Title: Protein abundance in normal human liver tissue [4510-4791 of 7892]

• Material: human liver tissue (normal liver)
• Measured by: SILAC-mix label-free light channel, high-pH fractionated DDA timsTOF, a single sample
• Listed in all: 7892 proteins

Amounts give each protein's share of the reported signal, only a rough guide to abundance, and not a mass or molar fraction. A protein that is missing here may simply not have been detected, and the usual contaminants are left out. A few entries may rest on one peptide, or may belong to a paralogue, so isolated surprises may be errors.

Pre-mRNA-splicing regulator WTAP (WTAP): 7.5 ppm; Bystin (BYSL): 7.5 ppm; Integrator complex subunit 6 (INTS6): 7.5 ppm; Cytochrome c oxidase assembly factor 7 (COA7): 7.5 ppm; Cystatin-C (CST3): 7.5 ppm; Guanine nucleotide-binding protein G(I)/G(S)/G(O) subunit gamma-11 (GNG11): 7.5 ppm; Bis(5'-nucleosyl)-tetraphosphatase [asymmetrical] (NUDT2): 7.5 ppm; Pericentriolar material 1 protein (PCM1): 7.5 ppm; Ribosomal protein uL24-like (RPL26L1): 7.5 ppm; Protein-arginine deiminase type-2 (PADI2): 7.5 ppm.
Interleukin-6 receptor subunit beta (IL6ST): 7.5 ppm; Interleukin-1 receptor accessory protein (IL1RAP): 7.5 ppm; Store-operated calcium entry-associated regulatory factor (SARAF): 7.5 ppm; Syntaxin-17 (STX17): 7.5 ppm; ADP-ribosylation factor-like protein 15 (ARL15): 7.5 ppm; Cytochrome c oxidase copper chaperone (COX17): 7.4 ppm; Sorting nexin-14 (SNX14): 7.4 ppm; GPI-anchor transamidase component PIGT (PIGT): 7.4 ppm; Arf-GAP domain and FG repeat-containing protein 2 (AGFG2): 7.4 ppm; GATOR2 complex protein WDR24 (WDR24): 7.4 ppm.
Histone deacetylase complex subunit SAP18 (SAP18): 7.4 ppm; Zinc finger SWIM domain-containing protein 8 (ZSWIM8): 7.4 ppm; S-adenosylhomocysteine hydrolase-like protein 1 (AHCYL1): 7.4 ppm; Oxysterol-binding protein-related protein 2 (OSBPL2): 7.4 ppm; Ras-related protein R-Ras2 (RRAS2): 7.4 ppm; Trafficking protein particle complex subunit 5 (TRAPPC5): 7.4 ppm; Pyrroline-5-carboxylate reductase 3 (PYCR3): 7.4 ppm; CCR4-NOT transcription complex subunit 3 (CNOT3): 7.4 ppm; Histidine--tRNA ligase, mitochondrial (HARS2): 7.4 ppm; Acidic fibroblast growth factor intracellular-binding protein (FIBP): 7.4 ppm.
eIF5-mimic protein 1 (BZW2): 7.4 ppm; Serpin A11 (SERPINA11): 7.4 ppm; Tetratricopeptide repeat protein 27 (TTC27): 7.4 ppm; Protein YIPF3 (YIPF3): 7.4 ppm; V-type immunoglobulin domain-containing suppressor of T-cell activation (VSIR): 7.4 ppm; ABI gene family member 3 (ABI3): 7.4 ppm; Transcriptional adapter 1 (TADA1): 7.4 ppm; Leiomodin-1 (LMOD1): 7.4 ppm; Conserved oligomeric Golgi complex subunit 7 (COG7): 7.4 ppm; Plexin-B1 (PLXNB1): 7.3 ppm.
Transmembrane emp24 domain-containing protein 5 (TMED5): 7.3 ppm; Small ubiquitin-related modifier 3 (SUMO3): 7.3 ppm; PHD finger protein 3 (PHF3): 7.3 ppm; Ras-interacting protein 1 (RASIP1): 7.3 ppm; Mitogen-activated protein kinase kinase kinase 7 (MAP3K7): 7.3 ppm; N6-Methyl-AMP deaminase (MAPDA): 7.3 ppm; Terminal uridylyltransferase 4 (TUT4): 7.3 ppm; Calcineurin subunit B type 1 (PPP3R1): 7.3 ppm; ER degradation-enhancing alpha-mannosidase-like protein 3 (EDEM3): 7.3 ppm; Queuine tRNA-ribosyltransferase accessory subunit 2 (QTRT2): 7.3 ppm.
rRNA methyltransferase 3, mitochondrial (MRM3): 7.3 ppm; Deoxyhypusine synthase (DHPS): 7.3 ppm; Vesicle-associated membrane protein 5 (VAMP5): 7.3 ppm; Nuclear envelope pore membrane protein POM 121C (POM121C): 7.3 ppm; Toll-like receptor 3 (TLR3): 7.2 ppm; E3 ubiquitin-protein ligase TM129 (TMEM129): 7.2 ppm; Alpha-globin transcription factor CP2 (TFCP2): 7.2 ppm; Small ribosomal subunit protein uS10m (MRPS10): 7.2 ppm; Large ribosomal subunit protein bL20m (MRPL20): 7.2 ppm; Leucine-rich repeat serine/threonine-protein kinase 2 (LRRK2): 7.2 ppm.
Serine/threonine-protein phosphatase 4 catalytic subunit (PPP4C): 7.2 ppm; Unconventional myosin-Ig (MYO1G): 7.2 ppm; Laminin subunit alpha-2 (LAMA2): 7.2 ppm; Mitochondrial carrier homolog 1 (MTCH1): 7.2 ppm; ATP-dependent RNA helicase DDX50 (DDX50): 7.2 ppm; c-Myc-binding protein (MYCBP): 7.2 ppm; Palmitoyltransferase ZDHHC5 (ZDHHC5): 7.2 ppm; Angiotensin-converting enzyme (ACE): 7.2 ppm; Laminin subunit alpha-3 (LAMA3): 7.2 ppm; Polymeric immunoglobulin receptor (PIGR): 7.2 ppm.
Transient receptor potential cation channel subfamily V member 2 (TRPV2): 7.2 ppm; Probable ATP-dependent RNA helicase DDX10 (DDX10): 7.2 ppm; DnaJ homolog subfamily C member 2 (DNAJC2): 7.1 ppm; Protein SDA1 homolog (SDAD1): 7.1 ppm; Spondin-1 (SPON1): 7.1 ppm; Sideroflexin-3 (SFXN3): 7.1 ppm; WD repeat-containing protein 43 (WDR43): 7.1 ppm; NADH dehydrogenase [ubiquinone] 1 alpha subcomplex subunit 1 (NDUFA1): 7.1 ppm; Ubiquitin-like protein 5 (UBL5): 7.1 ppm; Oxysterol-binding protein-related protein 6 (OSBPL6): 7.1 ppm.
Apolipoprotein L1 (APOL1): 7.1 ppm; Rho GTPase-activating protein 5 (ARHGAP5): 7.1 ppm; Protein MTSS 1 (MTSS1): 7.1 ppm; Tyrosine-protein kinase Fer (FER): 7.1 ppm; Protein phosphatase Mn(2+)-dependent 1K (PPM1K): 7.1 ppm; Cleavage and polyadenylation specificity factor subunit 1 (CPSF1): 7.1 ppm; BLOC-2 complex member HPS5 (HPS5): 7.1 ppm; SAM and SH3 domain-containing protein 3 (SASH3): 7.1 ppm; Retinoic acid receptor responder protein 2 (RARRES2): 7 ppm; Charged multivesicular body protein 6 (CHMP6): 7 ppm.
Low-density lipoprotein receptor-related protein 5 (LRP5): 7 ppm; Mothers against decapentaplegic homolog 4 (SMAD4): 7 ppm; General transcription factor IIH subunit 1 (GTF2H1): 7 ppm; Solute carrier family 12 member 2 (SLC12A2): 7 ppm; Uracil-DNA glycosylase (UNG): 7 ppm; Oxysterol-binding protein-related protein 1 (OSBPL1A): 7 ppm; Disks large homolog 3 (DLG3): 7 ppm; Protein Shroom2 (SHROOM2): 7 ppm; Vacuolar protein sorting-associated protein 37B (VPS37B): 7 ppm; High mobility group nucleosome-binding domain-containing protein 3 (HMGN3): 7 ppm.
Glutaredoxin-related protein 5, mitochondrial (GLRX5): 7 ppm; Active breakpoint cluster region-related protein (ABR): 7 ppm; Large ribosomal subunit protein mL41 (MRPL41): 7 ppm; Ribosome biogenesis protein BMS1 homolog (BMS1): 7 ppm; Mitochondrial calcium uniporter regulator 1 (MCUR1): 7 ppm; tRNA (guanine(10)-N(2))-methyltransferase TRMT11 (TRMT11): 7 ppm; DmX-like protein 2 (DMXL2): 7 ppm; Trafficking protein particle complex subunit 6B (TRAPPC6B): 6.9 ppm; Carbonyl reductase [NADPH] 3 (CBR3): 6.9 ppm; Gamma-parvin (PARVG): 6.9 ppm.
Ubiquitin-like domain-containing CTD phosphatase 1 (UBLCP1): 6.9 ppm; Elongator complex protein 2 (ELP2): 6.9 ppm; Ubiquilin-4 (UBQLN4): 6.9 ppm; ER degradation-enhancing alpha-mannosidase-like protein 2 (EDEM2): 6.9 ppm; Zinc finger FYVE domain-containing protein 26 (ZFYVE26): 6.9 ppm; C-type lectin domain family 4 member G (CLEC4G): 6.9 ppm; PH and SEC7 domain-containing protein 3 (PSD3): 6.9 ppm; Pre-rRNA-processing protein TSR1 homolog (TSR1): 6.9 ppm; Pterin-4-alpha-carbinolamine dehydratase 2 (PCBD2): 6.9 ppm; Immunity-related GTPase family Q protein (IRGQ): 6.9 ppm.
SH3 domain-binding protein 2 (SH3BP2): 6.8 ppm; Angiopoietin-related protein 3 (ANGPTL3): 6.8 ppm; Copine-8 (CPNE8): 6.8 ppm; Ubiquitin-associated domain-containing protein 1 (UBAC1): 6.8 ppm; Phenylalanine--tRNA ligase alpha subunit (FARSA): 6.8 ppm; Cap-specific mRNA (nucleoside-2'-O-)-methyltransferase 1 (CMTR1): 6.8 ppm; Cytokine receptor-like factor 3 (CRLF3): 6.8 ppm; Proto-oncogene tyrosine-protein kinase Src (SRC): 6.8 ppm; Large ribosomal subunit protein mL49 (MRPL49): 6.8 ppm; Lysosomal cobalamin transport escort protein LMBD1 (LMBRD1): 6.8 ppm.
Pantetheinase (VNN1): 6.8 ppm; Ubiquitin-conjugating enzyme E2 Q1 (UBE2Q1): 6.8 ppm; 1-acyl-sn-glycerol-3-phosphate acyltransferase epsilon (AGPAT5): 6.8 ppm; Structural maintenance of chromosomes protein 2 (SMC2): 6.8 ppm; Flavin-containing monooxygenase 1 (FMO1): 6.8 ppm; Metal transporter CNNM3 (CNNM3): 6.8 ppm; C-myc promoter-binding protein (DENND4A): 6.8 ppm; Cysteine protease ATG4B (ATG4B): 6.8 ppm; GPI-anchor transamidase component PIGS (PIGS): 6.8 ppm; Guanylate-binding protein 4 (GBP4): 6.8 ppm.
Leucine-rich repeat protein SHOC-2 (SHOC2): 6.8 ppm; Hepatic triacylglycerol lipase (LIPC): 6.8 ppm; Dedicator of cytokinesis protein 11 (DOCK11): 6.8 ppm; SWI/SNF-related matrix-associated actin-dependent regulator of chromatin subfamily A member 4 (SMARCA4): 6.7 ppm; Histone acetyltransferase KAT7 (KAT7): 6.7 ppm; Calcium homeostasis modulator protein 5 (CALHM5): 6.7 ppm; Reticulon-1 (RTN1): 6.7 ppm; Pleckstrin homology-like domain family B member 1 (PHLDB1): 6.7 ppm; Spermatogenesis-defective protein 39 homolog (VIPAS39): 6.7 ppm; DnaJ homolog subfamily B member 6 (DNAJB6): 6.7 ppm.
Mitochondrial genome maintenance exonuclease 1 (MGME1): 6.7 ppm; Neurocalcin-delta (NCALD): 6.7 ppm; Transcriptional regulator QRICH1 (QRICH1): 6.7 ppm; Serine/threonine-protein kinase MARK2 (MARK2): 6.7 ppm; Syntabulin (SYBU): 6.7 ppm; DnaJ homolog subfamily C member 5 (DNAJC5): 6.7 ppm; Translation factor GUF1, mitochondrial (GUF1): 6.7 ppm; Hepatocyte growth factor activator serine protease (HGFAC): 6.7 ppm; REST corepressor 1 (RCOR1): 6.7 ppm; U3 small nucleolar RNA-interacting protein 2 (RRP9): 6.7 ppm.
Ribosome biogenesis protein BOP1 (BOP1): 6.7 ppm; Leucine-rich repeat-containing protein 17 (LRRC17): 6.7 ppm; Glutathione hydrolase 1 proenzyme (GGT1): 6.7 ppm; Transcriptional repressor protein YY1 (YY1): 6.7 ppm; Cullin-associated NEDD8-dissociated protein 2 (CAND2): 6.7 ppm; Protein pelota homolog (PELO): 6.6 ppm; Lipid transferase CIDEB (CIDEB): 6.6 ppm; Ceramide synthase 4 (CERS4): 6.6 ppm; Amyloid-beta precursor protein (APP): 6.6 ppm; GMP reductase 1 (GMPR): 6.6 ppm.
tRNA (guanine(6)-N(2))-methyltransferase THUMP3 (THUMPD3): 6.6 ppm; Bcl-2-related ovarian killer protein (BOK): 6.6 ppm; Sideroflexin-4 (SFXN4): 6.6 ppm; COMM domain-containing protein 8 (COMMD8): 6.6 ppm; Protein MEMO1 (MEMO1): 6.6 ppm; UMP-CMP kinase 2, mitochondrial (CMPK2): 6.6 ppm; Mannosyl-oligosaccharide 1,2-alpha-mannosidase IB (MAN1A2): 6.6 ppm; Mitochondrial thiamine pyrophosphate carrier (SLC25A19): 6.6 ppm; TRAF3-interacting JNK-activating modulator (TRAF3IP3): 6.6 ppm; tRNA (guanine-N(7)-)-methyltransferase non-catalytic subunit WDR4 (WDR4): 6.6 ppm.
Versican core protein (VCAN): 6.6 ppm; Histone acetyltransferase KAT2B (KAT2B): 6.6 ppm; Probable ribosome biogenesis protein RLP24 (RSL24D1): 6.6 ppm; Protein-S-isoprenylcysteine O-methyltransferase (ICMT): 6.6 ppm; Glucosamine-6-phosphate deaminase 2 (GNPDA2): 6.6 ppm; 5'-nucleotidase domain-containing protein 3 (NT5DC3): 6.6 ppm; Tuftelin-interacting protein 11 (TFIP11): 6.6 ppm; 60S ribosomal export protein NMD3 (NMD3): 6.5 ppm; Tubulin polymerization-promoting protein (TPPP): 6.5 ppm; Serine/threonine-protein kinase/endoribonuclease IRE1 (ERN1): 6.5 ppm.
Ubiquitin-like protein ISG15 (ISG15): 6.5 ppm; Serine protease hepsin (HPN): 6.5 ppm; Trem-like transcript 1 protein (TREML1): 6.5 ppm; Large ribosomal subunit protein mL65 (MRPS30): 6.5 ppm; Claudin-3 (CLDN3): 6.5 ppm; Transmembrane protein 65 (TMEM65): 6.5 ppm; Cotranscriptional regulator ARB2A (ARB2A): 6.5 ppm; Actin-binding LIM protein 2 (ABLIM2): 6.5 ppm; MICOS complex subunit MIC25 (CHCHD6): 6.5 ppm; InaD-like protein (PATJ): 6.5 ppm.
DNA (cytosine-5)-methyltransferase 1 (DNMT1): 6.5 ppm; Protein LSM14 homolog A (LSM14A): 6.5 ppm; WAS/WASL-interacting protein family member 2 (WIPF2): 6.5 ppm; Cell division cycle protein 27 homolog (CDC27): 6.5 ppm; Cyclic GMP-AMP phosphodiesterase SMPDL3A (SMPDL3A): 6.5 ppm; Alpha-1-acid glycoprotein 2 (ORM2): 6.5 ppm; RING finger protein 214 (RNF214): 6.5 ppm; GDP-Man:Man(3)GlcNAc(2)-PP-Dol alpha-1,2-mannosyltransferase (ALG11): 6.5 ppm; Endoribonuclease Dicer (DICER1): 6.5 ppm; Complement factor D (CFD): 6.5 ppm.
ATP synthase F(0) complex subunit a (MT-ATP6): 6.5 ppm; COMM domain-containing protein 5 (COMMD5): 6.4 ppm; Large ribosomal subunit protein mL45 (MRPL45): 6.4 ppm; Rapamycin-insensitive companion of mTOR (RICTOR): 6.4 ppm; Plakophilin-4 (PKP4): 6.4 ppm; Filamin A-interacting protein 1-like (FILIP1L): 6.4 ppm; SR-related and CTD-associated factor 8 (SCAF8): 6.4 ppm; Zinc finger matrin-type protein 2 (ZMAT2): 6.4 ppm; Protein virilizer homolog (VIRMA): 6.4 ppm; Peptidyl-prolyl cis-trans isomerase FKBP1B (FKBP1B): 6.4 ppm.
General transcription and DNA repair factor IIH helicase/translocase subunit XPB (ERCC3): 6.4 ppm; SWI/SNF-related matrix-associated actin-dependent regulator of chromatin subfamily B member 1 (SMARCB1): 6.4 ppm; RNA-binding protein 4B (RBM4B): 6.4 ppm; TBC1 domain family member 5 (TBC1D5): 6.4 ppm; Large ribosomal subunit protein uL29m (MRPL47): 6.4 ppm; Latent-transforming growth factor beta-binding protein 2 (LTBP2): 6.4 ppm; A-kinase anchor protein 17A (AKAP17A): 6.4 ppm; Oncoprotein-induced transcript 3 protein (OIT3): 6.4 ppm; RNA-binding protein 5 (RBM5): 6.4 ppm; Alpha-1,3-mannosyl-glycoprotein 2-beta-N-acetylglucosaminyltransferase (MGAT1): 6.4 ppm.
Ubiquitin carboxyl-terminal hydrolase 25 (USP25): 6.4 ppm; Mediator of RNA polymerase II transcription subunit 12 (MED12): 6.4 ppm; Cytoplasmic polyadenylation element-binding protein 4 (CPEB4): 6.4 ppm; Emerin (EMD): 6.4 ppm; Interferon-induced transmembrane protein 1 (IFITM1): 6.4 ppm; 1-phosphatidylinositol 4,5-bisphosphate phosphodiesterase gamma-1 (PLCG1): 6.4 ppm; E3 ubiquitin-protein ligase TRIM33 (TRIM33): 6.4 ppm; Leucyl-cystinyl aminopeptidase (LNPEP): 6.4 ppm; EH domain-binding protein 1-like protein 1 (EHBP1L1): 6.4 ppm; Ubiquitin carboxyl-terminal hydrolase 28 (USP28): 6.4 ppm.
Disco-interacting protein 2 homolog A (DIP2A): 6.4 ppm; Phospholipid phosphatase 1 (PLPP1): 6.3 ppm; DENN domain-containing protein 2B (DENND2B): 6.3 ppm; Dynactin subunit 6 (DCTN6): 6.3 ppm; Ubiquitin-conjugating enzyme E2 G2 (UBE2G2): 6.3 ppm; Receptor-type tyrosine-protein phosphatase alpha (PTPRA): 6.3 ppm; Caspase-9 (CASP9): 6.3 ppm; Elongator complex protein 3 (ELP3): 6.3 ppm; Tyrosine-protein phosphatase non-receptor type 9 (PTPN9): 6.3 ppm; tRNA pseudouridine synthase Pus10 (PUS10): 6.3 ppm.
Methionine synthase reductase (MTRR): 6.3 ppm; 7-methylguanosine phosphate-specific 5'-nucleotidase (NT5C3B): 6.3 ppm; Adenylate cyclase type 9 (ADCY9): 6.3 ppm; Guanine nucleotide-binding protein subunit alpha-14 (GNA14): 6.3 ppm; E3 ubiquitin-protein transferase MAEA (MAEA): 6.3 ppm; Target of rapamycin complex subunit LST8 (MLST8): 6.3 ppm; Phospholipid-transporting ATPase ABCA3 (ABCA3): 6.3 ppm; RNA polymerase II-associated protein 3 (RPAP3): 6.3 ppm; WD repeat-containing protein 18 (WDR18): 6.3 ppm; Protein ELFN1 (ELFN1): 6.2 ppm.
AKT-interacting protein (AKTIP): 6.2 ppm; Elongator complex protein 6 (ELP6): 6.2 ppm; E3 ubiquitin-protein ligase NEDD4 (NEDD4): 6.2 ppm; Coiled-coil domain-containing protein 9 (CCDC9): 6.2 ppm; Tudor-interacting repair regulator protein (NUDT16L1): 6.2 ppm; Histone acetyltransferase type B catalytic subunit (HAT1): 6.2 ppm; Plasma alpha-L-fucosidase (FUCA2): 6.2 ppm; 3'-5' exoribonuclease HELZ2 (HELZ2): 6.2 ppm; Bifunctional polynucleotide phosphatase/kinase (PNKP): 6.2 ppm; RNA N(6)-adenosine-methyltransferase METTL16 (METTL16): 6.2 ppm.
Tripartite motif-containing protein 26 (TRIM26): 6.2 ppm; Endosome-associated-trafficking regulator 1 (ENTR1): 6.2 ppm; Autophagy-related protein 16-1 (ATG16L1): 6.2 ppm; Autophagy-related protein 2 homolog B (ATG2B): 6.2 ppm; Serine palmitoyltransferase 1 (SPTLC1): 6.2 ppm; Plasminogen activator inhibitor 1 (SERPINE1): 6.2 ppm; H/ACA ribonucleoprotein complex subunit 3 (NOP10): 6.2 ppm; Nuclear inhibitor of protein phosphatase 1 (PPP1R8): 6.2 ppm; Hamartin (TSC1): 6.2 ppm; BSD domain-containing protein 1 (BSDC1): 6.2 ppm.
T-cell surface glycoprotein CD4 (CD4): 6.2 ppm; Trafficking protein particle complex subunit 9 (TRAPPC9): 6.2 ppm.